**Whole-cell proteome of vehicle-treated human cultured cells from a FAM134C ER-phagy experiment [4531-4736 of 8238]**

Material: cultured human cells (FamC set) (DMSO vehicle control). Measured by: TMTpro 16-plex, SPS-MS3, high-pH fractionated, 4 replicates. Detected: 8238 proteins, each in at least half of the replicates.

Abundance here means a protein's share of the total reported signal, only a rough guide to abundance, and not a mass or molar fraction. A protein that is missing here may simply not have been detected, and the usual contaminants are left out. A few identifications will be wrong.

UBE2E2 (Ubiquitin-conjugating enzyme E2 E2) [Q96LR5]: 50 ppm; FHIP2A (FHF complex subunit HOOK interacting protein 2A) [Q5W0V3]: 50 ppm; CCDC12 (Coiled-coil domain-containing protein 12) [Q8WUD4]: 50 ppm; NFATC2IP (NFATC2-interacting protein) [Q8NCF5]: 50 ppm; RBBP8 (DNA endonuclease RBBP8) [Q99708]: 50 ppm; HECTD3 (E3 ubiquitin-protein ligase HECTD3) [Q5T447]: 50 ppm; MPI (Mannose-6-phosphate isomerase) [P34949]: 50 ppm; ERLEC1 (Endoplasmic reticulum lectin 1) [Q96DZ1]: 50 ppm; FBXO30 (F-box only protein 30) [Q8TB52]: 50 ppm; FANCA (Fanconi anemia group A protein) [O15360]: 50 ppm.
UNC119B (Protein unc-119 homolog B) [A6NIH7]: 50 ppm; CCNC (Cyclin-C) [P24863]: 50 ppm; PANX1 (Pannexin-1) [Q96RD7]: 50 ppm; ZFX (Zinc finger X-chromosomal protein) [P17010]: 50 ppm; NFIA (Nuclear factor 1 A-type) [Q12857]: 50 ppm; ARPC5L (Actin-related protein 2/3 complex subunit 5-like protein) [Q9BPX5]: 50 ppm; CZIB (CXXC motif containing zinc binding protein) [Q9NWV4]: 50 ppm; ACOT11 (Acyl-coenzyme A thioesterase 11) [Q8WXI4]: 50 ppm; SLC5A6 (Sodium-dependent multivitamin transporter) [Q9Y289]: 49 ppm; FER (Tyrosine-protein kinase Fer) [P16591]: 49 ppm.
C12orf57 (Protein C10) [Q99622]: 49 ppm; TMED5 (Transmembrane emp24 domain-containing protein 5) [Q9Y3A6]: 49 ppm; CDC7 (Cell division cycle 7-related protein kinase) [O00311]: 49 ppm; CCDC59 (Thyroid transcription factor 1-associated protein 26) [Q9P031]: 49 ppm; STX8 (Syntaxin-8) [Q9UNK0]: 49 ppm; TWSG1 (Twisted gastrulation protein homolog 1) [Q9GZX9]: 49 ppm; LATS1 (Serine/threonine-protein kinase LATS1) [O95835]: 49 ppm; PIK3CD (Phosphatidylinositol 4,5-bisphosphate 3-kinase catalytic subunit delta isoform) [O00329]: 49 ppm; SGPP1 (Sphingosine-1-phosphate phosphatase 1) [Q9BX95]: 49 ppm; OXNAD1 (Oxidoreductase NAD-binding domain-containing protein 1) [Q96HP4]: 49 ppm.
MTIF3 (Translation initiation factor IF-3, mitochondrial) [Q9H2K0]: 49 ppm; SRSF6 (Serine/arginine-rich splicing factor 6) [Q13247]: 49 ppm; KIF5A (Kinesin heavy chain isoform 5A) [Q12840]: 49 ppm; NDUFC2 (NADH dehydrogenase [ubiquinone] 1 subunit C2) [O95298]: 49 ppm; RGS10 (Regulator of G-protein signaling 10) [O43665]: 49 ppm; HAGH (Hydroxyacylglutathione hydrolase, mitochondrial) [Q16775]: 49 ppm; CYB5B (Cytochrome b5 type B) [O43169]: 49 ppm; CRAT (Carnitine O-acetyltransferase) [P43155]: 49 ppm; VMA12 (Vacuolar ATPase assembly protein VMA12) [Q8N511]: 49 ppm; RBCK1 (RanBP-type and C3HC4-type zinc finger-containing protein 1) [Q9BYM8]: 49 ppm.
SYNJ2BP (Synaptojanin-2-binding protein) [P57105]: 49 ppm; SAMD4B (Protein Smaug homolog 2) [Q5PRF9]: 49 ppm; WDR73 (Integrator complex assembly factor WDR73) [Q6P4I2]: 49 ppm; COL4A2 (Collagen alpha-2(IV) chain) [P08572]: 49 ppm; PDCD2L (Programmed cell death protein 2-like) [Q9BRP1]: 49 ppm; ELL (RNA polymerase II elongation factor ELL) [P55199]: 49 ppm; MAPK3 (Mitogen-activated protein kinase 3) [P27361]: 49 ppm; SYNJ1 (Synaptojanin-1) [O43426]: 49 ppm; TIMM13 (Mitochondrial import inner membrane translocase subunit Tim13) [Q9Y5L4]: 49 ppm; POLR2M (DNA-directed RNA polymerase II subunit GRINL1A) [P0CAP2]: 49 ppm.
PHACTR4 (Phosphatase and actin regulator 4) [Q8IZ21]: 49 ppm; CDK17 (Cyclin-dependent kinase 17) [Q00537]: 49 ppm; RIPK2 (Receptor-interacting serine/threonine-protein kinase 2) [O43353]: 49 ppm; ZNF813 (Zinc finger protein 813) [Q6ZN06]: 49 ppm; CD151 (CD151 antigen) [P48509]: 49 ppm; PDLIM3 (PDZ and LIM domain protein 3) [Q53GG5]: 49 ppm; CRABP2 (Cellular retinoic acid-binding protein 2) [P29373]: 49 ppm; ADPGK (ADP-dependent glucokinase) [Q9BRR6]: 49 ppm; COPS8 (COP9 signalosome complex subunit 8) [Q99627]: 49 ppm; LIN7C (Protein lin-7 homolog C) [Q9NUP9]: 49 ppm.
CSGALNACT2 (Chondroitin sulfate N-acetylgalactosaminyltransferase 2) [Q8N6G5]: 49 ppm; ACSF3 (Malonate--CoA ligase ACSF3, mitochondrial) [Q4G176]: 49 ppm; PARVB (Beta-parvin) [Q9HBI1]: 49 ppm; ALPP (Alkaline phosphatase, placental type) [P05187]: 49 ppm; CUSTOS (Protein CUSTOS) [Q96C57]: 48 ppm; PHRF1 (PHD and RING finger domain-containing protein 1) [Q9P1Y6]: 48 ppm; STK39 (STE20/SPS1-related proline-alanine-rich protein kinase) [Q9UEW8]: 48 ppm; TBX3 (T-box transcription factor TBX3) [O15119]: 48 ppm; MOSPD2 (Motile sperm domain-containing protein 2) [Q8NHP6]: 48 ppm; KIF18B (Kinesin-like protein KIF18B) [Q86Y91]: 48 ppm.
COX16 (Cytochrome c oxidase assembly protein COX16 homolog, mitochondrial) [Q9P0S2]: 48 ppm; COA1 (Cytochrome c oxidase assembly factor 1 homolog) [Q9GZY4]: 48 ppm; USP54 (Ubiquitin carboxyl-terminal hydrolase 54) [Q70EL1]: 48 ppm; SLC29A1 (Equilibrative nucleoside transporter 1) [Q99808]: 48 ppm; TRAM1 (Translocating chain-associated membrane protein 1) [Q15629]: 48 ppm; EXT2 (Exostosin-2) [Q93063]: 48 ppm; TUBB3 (Tubulin beta-3 chain) [Q13509]: 48 ppm; CDC42EP1 (Cdc42 effector protein 1) [Q00587]: 48 ppm; TRIML2 (Probable E3 ubiquitin-protein ligase TRIML2) [Q8N7C3]: 48 ppm; BECN1 (Beclin-1) [Q14457]: 48 ppm.
CLPP (ATP-dependent Clp protease proteolytic subunit, mitochondrial) [Q16740]: 48 ppm; PTBP3 (Polypyrimidine tract-binding protein 3) [O95758]: 48 ppm; MRPL20 (Large ribosomal subunit protein bL20m) [Q9BYC9]: 48 ppm; AKT1 (RAC-alpha serine/threonine-protein kinase) [P31749]: 48 ppm; ARB2A (Cotranscriptional regulator ARB2A) [Q8WUF8]: 48 ppm; PIGG (GPI ethanolamine phosphate transferase 2, catalytic subunit) [Q5H8A4]: 48 ppm; TGFB2 (Transforming growth factor beta-2 proprotein) [P61812]: 48 ppm; ANTXR1 (Anthrax toxin receptor 1) [Q9H6X2]: 48 ppm; STK38L (Serine/threonine-protein kinase 38-like) [Q9Y2H1]: 48 ppm; POLR2H (DNA-directed RNA polymerases I, II, and III subunit RPABC3) [P52434]: 48 ppm.
CKS2 (Cyclin-dependent kinases regulatory subunit 2) [P33552]: 48 ppm; TIMP1 (Metalloproteinase inhibitor 1) [P01033]: 48 ppm; PCYT2 (Ethanolamine-phosphate cytidylyltransferase) [Q99447]: 48 ppm; RHOT1 (Mitochondrial Rho GTPase 1) [Q8IXI2]: 48 ppm; LAMTOR2 (Ragulator complex protein LAMTOR2) [Q9Y2Q5]: 48 ppm; PDZD8 (PDZ domain-containing protein 8) [Q8NEN9]: 48 ppm; PCBD1 (Pterin-4-alpha-carbinolamine dehydratase) [P61457]: 48 ppm; SATB2 (DNA-binding protein SATB2) [Q9UPW6]: 48 ppm; CERT1 (Ceramide transfer protein) [Q9Y5P4]: 48 ppm; ATP13A1 (Endoplasmic reticulum transmembrane helix translocase) [Q9HD20]: 48 ppm.
TRAPPC3 (Trafficking protein particle complex subunit 3) [O43617]: 48 ppm; SLC2A3 (Solute carrier family 2, facilitated glucose transporter member 3) [P11169]: 48 ppm; MRPL54 (Large ribosomal subunit protein mL54) [Q6P161]: 48 ppm; ARHGEF28 (Rho guanine nucleotide exchange factor 28) [Q8N1W1]: 48 ppm; PDIA5 (Protein disulfide-isomerase A5) [Q14554]: 48 ppm; TWNK (Twinkle mtDNA helicase) [Q96RR1]: 48 ppm; SNX15 (Sorting nexin-15) [Q9NRS6]: 47 ppm; SLC7A2 (Cationic amino acid transporter 2) [P52569]: 47 ppm; RUNX1 (Runt-related transcription factor 1) [Q01196]: 47 ppm; ALS2 (Alsin) [Q96Q42]: 47 ppm.
METTL15 (12S rRNA N(4)-cytidine methyltransferase METTL15) [A6NJ78]: 47 ppm; ARHGAP11A (Rho GTPase-activating protein 11A) [Q6P4F7]: 47 ppm; TSPAN9 (Tetraspanin-9) [O75954]: 47 ppm; MRRF (Ribosome-recycling factor, mitochondrial) [Q96E11]: 47 ppm; MTMR1 (Phosphatidylinositol-3-phosphate phosphatase MTMR1) [Q13613]: 47 ppm; SLC44A1 (Choline transporter-like protein 1) [Q8WWI5]: 47 ppm; IP6K1 (Inositol hexakisphosphate kinase 1) [Q92551]: 47 ppm; VPS37A (Vacuolar protein sorting-associated protein 37A) [Q8NEZ2]: 47 ppm; TLK1 (Serine/threonine-protein kinase tousled-like 1) [Q9UKI8]: 47 ppm; PKMYT1 (Membrane-associated tyrosine- and threonine-specific cdc2-inhibitory kinase) [Q99640]: 47 ppm.
PRKACA (cAMP-dependent protein kinase catalytic subunit alpha) [P17612]: 47 ppm; FAM20B (Glycosaminoglycan xylosylkinase) [O75063]: 47 ppm; LRRC42 (Leucine-rich repeat-containing protein 42) [Q9Y546]: 47 ppm; CADM1 (Cell adhesion molecule 1) [Q9BY67]: 47 ppm; SKP2 (S-phase kinase-associated protein 2) [Q13309]: 47 ppm; SSH3 (Protein phosphatase Slingshot homolog 3) [Q8TE77]: 47 ppm; ABRAXAS1 (BRCA1-A complex subunit Abraxas 1) [Q6UWZ7]: 47 ppm; ELAVL2 (ELAV-like protein 2) [Q12926]: 47 ppm; RNASEH2A (Ribonuclease H2 subunit A) [O75792]: 47 ppm; CDC26 (Anaphase-promoting complex subunit CDC26) [Q8NHZ8]: 47 ppm.
DNAL1 (Dynein axonemal light chain 1) [Q4LDG9]: 47 ppm; SNRPB2 (U2 small nuclear ribonucleoprotein B'') [P08579]: 47 ppm; RREB1 (Ras-responsive element-binding protein 1) [Q92766]: 47 ppm; RUFY3 (Protein RUFY3) [Q7L099]: 47 ppm; STX17 (Syntaxin-17) [P56962]: 47 ppm; WDCP (WD repeat and coiled-coil-containing protein) [Q9H6R7]: 47 ppm; MED6 (Mediator of RNA polymerase II transcription subunit 6) [O75586]: 47 ppm; RBMS3 (RNA-binding motif, single-stranded-interacting protein 3) [Q6XE24]: 47 ppm; NRP1 (Neuropilin-1) [O14786]: 47 ppm; CRELD1 (Protein disulfide isomerase CRELD1) [Q96HD1]: 47 ppm.
LSM6 (U6 snRNA-associated Sm-like protein LSm6) [P62312]: 47 ppm; DHCR7 (7-dehydrocholesterol reductase) [Q9UBM7]: 47 ppm; FAM133B (Protein FAM133B) [Q5BKY9]: 47 ppm; LYRM7 (Complex III assembly factor LYRM7) [Q5U5X0]: 47 ppm; NCOA1 (Nuclear receptor coactivator 1) [Q15788]: 47 ppm; RAB9A (Ras-related protein Rab-9A) [P51151]: 47 ppm; FIRRM (FIGNL1-interacting regulator of recombination and mitosis) [Q9NSG2]: 47 ppm; UCHL3 (Ubiquitin carboxyl-terminal hydrolase isozyme L3) [P15374]: 47 ppm; SQOR (Sulfide:quinone oxidoreductase, mitochondrial) [Q9Y6N5]: 47 ppm; ACSS2 (Acetyl-coenzyme A synthetase, cytoplasmic) [Q9NR19]: 47 ppm.
POLR2L (DNA-directed RNA polymerases I, II, and III subunit RPABC5) [P62875]: 47 ppm; TMEM165 (Putative divalent cation/proton antiporter TMEM165) [Q9HC07]: 47 ppm; CLMN (Calmin) [Q96JQ2]: 47 ppm; EIF1B (Eukaryotic translation initiation factor 1b) [O60739]: 47 ppm; ASCC2 (Activating signal cointegrator 1 complex subunit 2) [Q9H1I8]: 47 ppm; SESN2 (Sestrin-2) [P58004]: 47 ppm; TIMM17A (Mitochondrial import inner membrane translocase subunit Tim17-A) [Q99595]: 47 ppm; CENPK (Centromere protein K) [Q9BS16]: 47 ppm; GEMIN2 (Gem-associated protein 2) [O14893]: 47 ppm; CHAC2 (Glutathione-specific gamma-glutamylcyclotransferase 2) [Q8WUX2]: 47 ppm.
RPL37 (Large ribosomal subunit protein eL37) [P61927]: 47 ppm; KANSL2 (KAT8 regulatory NSL complex subunit 2) [Q9H9L4]: 47 ppm; ARHGEF12 (Rho guanine nucleotide exchange factor 12) [Q9NZN5]: 47 ppm; CYB5A (Cytochrome b5) [P00167]: 47 ppm; GM2A (Ganglioside GM2 activator) [P17900]: 47 ppm; DCP2 (m7GpppN-mRNA hydrolase) [Q8IU60]: 47 ppm; NDOR1 (NADPH-dependent diflavin oxidoreductase 1) [Q9UHB4]: 47 ppm; KAT6A (Histone acetyltransferase KAT6A) [Q92794]: 47 ppm; PDCD10 (Programmed cell death protein 10) [Q9BUL8]: 47 ppm; RPS19BP1 (Active regulator of SIRT1) [Q86WX3]: 47 ppm.
SEMA4C (Semaphorin-4C) [Q9C0C4]: 46 ppm; TMEM70 (Transmembrane protein 70, mitochondrial) [Q9BUB7]: 46 ppm; SMAD3 (Mothers against decapentaplegic homolog 3) [P84022]: 46 ppm; LENG8 (Leukocyte receptor cluster member 8) [Q96PV6]: 46 ppm; CLASRP (CLK4-associating serine/arginine rich protein) [Q8N2M8]: 46 ppm; LSR (Lipolysis-stimulated lipoprotein receptor) [Q86X29]: 46 ppm; SPINDOC (Spindlin interactor and repressor of chromatin-binding protein) [Q9BUA3]: 46 ppm; DHRS11 (Dehydrogenase/reductase SDR family member 11) [Q6UWP2]: 46 ppm; TMEM30A (Cell cycle control protein 50A) [Q9NV96]: 46 ppm; ALG8 (Dolichyl pyrophosphate Glc1Man9GlcNAc2 alpha-1,3-glucosyltransferase) [Q9BVK2]: 46 ppm.
C8orf82 (UPF0598 protein C8orf82) [Q6P1X6]: 46 ppm; NDE1 (Nuclear distribution protein nudE homolog 1) [Q9NXR1]: 46 ppm; TRMT13 (tRNA:m(4)X modification enzyme TRM13 homolog) [Q9NUP7]: 46 ppm; CDYL (Chromodomain Y-like protein) [Q9Y232]: 46 ppm; FBXO38 (F-box only protein 38) [Q6PIJ6]: 46 ppm; ARHGEF11 (Rho guanine nucleotide exchange factor 11) [O15085]: 46 ppm; BUD23 (18S rRNA (guanine-N(7))-methyltransferase) [O43709]: 46 ppm; CAMK1D (Calcium/calmodulin-dependent protein kinase type 1D) [Q8IU85]: 46 ppm; SELENON (Selenoprotein N) [Q9NZV5]: 46 ppm; ESCO1 (N-acetyltransferase ESCO1) [Q5FWF5]: 46 ppm.
HAUS8 (HAUS augmin-like complex subunit 8) [Q9BT25]: 46 ppm; SSNA1 (Microtubule nucleation factor SSNA1) [O43805]: 46 ppm; SORBS1 (Sorbin and SH3 domain-containing protein 1) [Q9BX66]: 46 ppm; GMEB1 (Glucocorticoid modulatory element-binding protein 1) [Q9Y692]: 46 ppm; ATG2A (Autophagy-related protein 2 homolog A) [Q2TAZ0]: 46 ppm; CCND2 (G1/S-specific cyclin-D2) [P30279]: 46 ppm; N4BP1 (NEDD4-binding protein 1) [O75113]: 46 ppm; EXOG (Nuclease EXOG, mitochondrial) [Q9Y2C4]: 46 ppm; C8orf33 (UPF0488 protein C8orf33) [Q9H7E9]: 46 ppm; STAT5B (Signal transducer and activator of transcription 5B) [P51692]: 46 ppm.
SPCS3 (Signal peptidase complex subunit 3) [P61009]: 46 ppm; MTMR6 (Phosphatidylinositol-3,5-bisphosphate 3-phosphatase MTMR6) [Q9Y217]: 46 ppm; AMOTL2 (Angiomotin-like protein 2) [Q9Y2J4]: 46 ppm; ARRB1 (Beta-arrestin-1) [P49407]: 46 ppm; KIF18A (Kinesin-like protein KIF18A) [Q8NI77]: 46 ppm; KLC4 (Kinesin light chain 4) [Q9NSK0]: 46 ppm.